**ALD6 (Magnesium-activated aldehyde dehydrogenase, cytosolic), Saccharomyces cerevisiae**

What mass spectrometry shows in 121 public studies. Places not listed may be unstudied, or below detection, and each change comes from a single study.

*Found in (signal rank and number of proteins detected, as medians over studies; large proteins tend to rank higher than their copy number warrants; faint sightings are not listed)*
- cultured cells  rank 52 of 2700 (98 studies, middle half 33 to 95)
- colonies  rank 77 of 2500 (1 study)
- meiotic cells  rank 380 of 2600 (1 study)

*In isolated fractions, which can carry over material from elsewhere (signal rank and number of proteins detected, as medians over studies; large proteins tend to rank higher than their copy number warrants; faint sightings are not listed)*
- cultured cells, soluble fraction  rank 30 of 2200 (4 studies, 24 to 65)
- cultured cells, insoluble fraction  rank 76 of 3000 (2 studies, 58 to 94)
- cultured cells, cytosol  rank 100 of 2600 (1 study)
- cultured cells, monosome fraction F1  rank 70 of 1000 (1 study)
- cultured cells, polysome fraction F2 (disomes)  rank 68 of 920 (1 study)
- cultured cells, polysome fraction F3  rank 80 of 840 (1 study)
- cultured cells, heavy polysome fraction F5  rank 77 of 680 (1 study)
- cultured cells, polysome fraction F4  rank 85 of 810 (1 study)
- cultured cells, 12,000 g pellet  rank 230 of 3600 (1 study)
- cultured cells, 24,000 g pellet  rank 230 of 3400 (1 study)
- cultured cells, vacuoles  rank 170 of 1600 (4 studies, 110 to 290)
- cultured cells, 3,000 g pellet  rank 280 of 3900 (1 study)
- cultured cells, 6,000 g pellet  rank 300 of 4000 (1 study)
- cultured cells, 1,000 g pellet  rank 300 of 3900 (1 study)
- cultured cells, nucleus  rank 280 of 3400 (2 studies, 220 to 340)
- cultured cells, mitochondria  rank 300 of 2900 (4 studies, 200 to 610)
- cultured cells, chromatin  rank 370 of 4300 (2 studies, 340 to 390)
- cultured cells, ribosomes  rank 250 of 1900 (1 study)
- cultured cells, 78,000 g pellet  rank 440 of 2800 (1 study)
- cultured cells, vacuolar membrane  rank 720 of 2600 (1 study)

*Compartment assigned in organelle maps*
- cytosol  yeast cells

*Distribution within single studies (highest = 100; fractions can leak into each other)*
- fractions of cultured cells: whole 100, crude membranes 10, carbonate-washed membranes 9, ER membranes, Rtn1 immunoisolation 8
- fractions of cultured cells: 100 kDa filter retentate 100, 50 kDa filter retentate 22, 30 kDa filter retentate 2
- fractions of cultured cells: cytosol 100, 3,000 g pellet 26, 1,000 g pellet 23, 12,000 g pellet 20, down to 78,000 g pellet 7

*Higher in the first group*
- Saccharomyces cerevisiae yeast cells in beer fermentation; 24 h vs start of fermentation: 2.1-fold (n=2)
- Saccharomyces cerevisiae bioethanol strain Ethanol Red grown in anaerobic glucose-limited chemostats; 12 °C vs 30 °C: 2.4-fold (n=3)
- Saccharomyces cerevisiae cells; Hsf1 depletion with Msn2/Msn4 deletion vs wild type, at 37 °C for 60 min: 1.8-fold (n=3)
- clarified lysate of Saccharomyces cerevisiae BY4742 cells from log-phase culture; desiccated and rehydrated soluble fraction vs total lysate: 2.1-fold (n=3)
- Saccharomyces cerevisiae cells; ethanol vs glucose as carbon source, wild type: 1.8-fold (n=4)

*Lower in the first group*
- Saccharomyces cerevisiae chemostat cultures at dilution rate 0.2 per hour; nitrogen limitation (C/N 30) vs carbon limitation: 1.4-fold (n=2)
- BY4741 yeast cells; NatB catalytic subunit (naa20) knockout vs wild type, both in synthetic complete medium at 30 °C: 1.9-fold (n=4)
- BY4741 yeast cells; NatA knockout vs wild type, both grown on glycerol: 1.8-fold (n=3)
- Saccharomyces cerevisiae cells; 37 °C for 60 min vs 25 °C, wild type: 1.8-fold (n=3)
- diploid SK1 budding yeast cells; 5 h vs 0 h in sporulation medium: 1.7-fold (n=3)
- diploid SK1 budding yeast cells; 10 h vs 0 h in sporulation medium: 2.7-fold (n=3)

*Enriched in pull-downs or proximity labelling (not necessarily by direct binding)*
- pull-downs from Saccharomyces cerevisiae cell lysates; microcystin-LR beads (rapamycin-treated cells) vs empty beads: 4-fold (n=3)
- pull-downs from Saccharomyces cerevisiae cell lysates; microcystin-LR beads (exponentially growing cells) vs empty beads: 3-fold (n=3)

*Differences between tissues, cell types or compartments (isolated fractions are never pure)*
- high-speed sedimentation fractions of cross-linked lysate of Saccharomyces cerevisiae cells expressing Myc-tagged Tpk3; pellet vs supernatant fraction, unstressed: 11-fold lower (n=3)
- Saccharomyces cerevisiae cells expressing Elo3 bait grown in SCD complete medium; Elo3-isolated ER membranes vs whole cell lysate: 7.8-fold lower (n=3)
- Saccharomyces cerevisiae cells expressing Rtn1 bait grown in SCD complete medium; Rtn1-isolated ER membranes vs whole cell lysate: 9.1-fold lower (n=3)

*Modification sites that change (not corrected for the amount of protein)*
- S262 phosphorylation (P54115): Saccharomyces cerevisiae cells grown in SD medium; 8 days of starvation vs exponential growth, both untreated: 2.4-fold higher (n=3)
- S262 phosphorylation (P54115): Saccharomyces cerevisiae wild-type cells grown in synthetic dextrose complete medium; nitrogen starvation vs exponential growth, wild type: 2.5-fold higher (n=6)
- S262 phosphorylation (P54115): Saccharomyces cerevisiae BY4741 cells; starvation vs exponential growth: 2.6-fold higher (n=2)
- S264 phosphorylation (P54115): Saccharomyces cerevisiae wild-type cells grown in synthetic dextrose complete medium; nitrogen starvation vs exponential growth, wild type: 1.6-fold lower (n=6)